== Saccharomyces cerevisiae Ribosome biogenesis protein SSF1 (SSF1) [P38789] ==

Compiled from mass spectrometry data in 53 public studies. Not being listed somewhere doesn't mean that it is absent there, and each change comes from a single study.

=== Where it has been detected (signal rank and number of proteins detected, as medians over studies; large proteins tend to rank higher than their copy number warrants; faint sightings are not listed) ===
cultured cells; no. 1300 of 3400 (42 studies, middle half 1100 to 1600)

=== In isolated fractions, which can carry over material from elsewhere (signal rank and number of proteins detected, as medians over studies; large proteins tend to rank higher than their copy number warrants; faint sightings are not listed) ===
cultured cells, 78,000 g pellet; no. 320 of 2800 (1 study)
cultured cells, nucleus; no. 370 of 3400 (1 study)
cultured cells, 24,000 g pellet; no. 510 of 3400 (1 study)
cultured cells, 12,000 g pellet; no. 780 of 3600 (1 study)
cultured cells, insoluble fraction; no. 760 of 3200 (1 study)
cultured cells, chromatin; no. 960 of 4300 (2 studies, 580 to 1300)
cultured cells, 6,000 g pellet; no. 1100 of 4000 (1 study)

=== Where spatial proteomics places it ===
nucleus; yeast cells

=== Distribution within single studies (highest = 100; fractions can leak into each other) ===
fractions of cultured cells: ER membranes, Rtn1 immunoisolation 100, crude membranes 46, whole 30, carbonate-washed membranes 24
fractions of cultured cells: 78,000 g pellet 100, 24,000 g pellet 68, 12,000 g pellet 49, 6,000 g pellet 39, down to 3,000 g pellet 31

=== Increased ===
nitrogen limitation (C/N 50) vs carbon limitation — Saccharomyces cerevisiae chemostat cultures at dilution rate 0.2 per hour — 1.4× (n=2)
2 h recovery vs YPE growth, wild type — Saccharomyces cerevisiae cells — 1.7× (n=3)

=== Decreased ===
tunicamycin (4 h) vs untreated — wild-type Saccharomyces cerevisiae cells grown in SCD medium — 2.4× (n=4)
rpn4 deletion vs wild type, both untreated — wild-type Saccharomyces cerevisiae cells grown in SCD medium — 1.8× (n=4)
tunicamycin (4 h) vs untreated, in rpn4 deletion cells — wild-type Saccharomyces cerevisiae cells grown in SCD medium — 1.5× (n=4)
42 °C for 60 min vs 25 °C, Hsf1-depleted Msn2/4-deleted cells — Saccharomyces cerevisiae cells — 2.3× (n=3)
8 mM DTT (2 h) vs untreated — whole-cell homogenate of Saccharomyces cerevisiae (strain SSY122) cells grown in SCD medium — 1.6× (n=3)
2 ug/ml tunicamycin (3 h) vs untreated — whole-cell homogenate of Saccharomyces cerevisiae (strain SSY122) cells grown in SCD medium — 1.5× (n=3)
37 °C vs 23 °C in wild type — mitochondria isolated from Saccharomyces cerevisiae YPH499 cells — 2.2× (n=4)

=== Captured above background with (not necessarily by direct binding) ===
GFP-Sgt1 pull-down vs GFP alone, at 30 °C — anti-GFP pull-downs from Saccharomyces cerevisiae cells expressing GFP or GFP-Sgt1 — 3.7× (n=4)
GFP-Sgt1 pull-down vs GFP alone, after heat shock at 42 °C for 30 min — anti-GFP pull-downs from Saccharomyces cerevisiae cells expressing GFP or GFP-Sgt1 — 3.2× (n=4)
Utp18-GFP pull-down vs GFP alone, both with empty vector — GFP-Trap pull-downs from baker's yeast cells — 2.3× (n=4)
Utp18-GFP pull-down vs GFP alone, both with b2-DHFR clogger induced — GFP-Trap pull-downs from baker's yeast cells — 2× (n=4)

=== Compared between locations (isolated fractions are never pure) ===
pellet vs supernatant fraction, unstressed — high-speed sedimentation fractions of cross-linked lysate of Saccharomyces cerevisiae cells expressing Myc-tagged Tpk3 — 3.7× higher (n=3)
Elo3-isolated ER membranes vs whole cell lysate — Saccharomyces cerevisiae cells expressing Elo3 bait grown in SCD complete medium — 3.1× lower (n=3)
Rtn1-isolated ER membranes vs whole cell lysate — Saccharomyces cerevisiae cells expressing Rtn1 bait grown in SCD complete medium — 3.4× lower (n=3)

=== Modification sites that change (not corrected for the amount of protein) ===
T301 phosphorylation (P38789): 8 days of starvation vs exponential growth, both untreated — Saccharomyces cerevisiae cells grown in SD medium — 2× lower (n=3)
T301 phosphorylation (P38789): heat shock vs exponential growth, both untreated — Saccharomyces cerevisiae cells grown in SD medium — 2× higher (n=3)
T301 phosphorylation (P38789): starvation vs exponential growth — Saccharomyces cerevisiae BY4741 cells — 5.8× lower (n=2)
T320 phosphorylation (P38789): nitrogen starvation vs exponential growth, wild type — Saccharomyces cerevisiae wild-type cells grown in synthetic dextrose complete medium — 1.6× lower (n=6)